**Protein SDA1 (SDA1), Candida albicans**

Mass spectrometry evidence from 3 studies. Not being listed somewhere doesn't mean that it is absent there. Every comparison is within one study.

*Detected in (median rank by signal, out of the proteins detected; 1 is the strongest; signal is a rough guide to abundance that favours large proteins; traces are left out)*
• cultured cells; no. 1300 of 3800 (2 studies, 650 to 1900)
• bone marrow-derived macrophages (Mus musculus with Candida albicans); no. 5500 of 9300 (1 study)

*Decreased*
• Lee medium vs YNB minimal medium — Candida albicans SC5314 cells — 2.6-fold (n=4)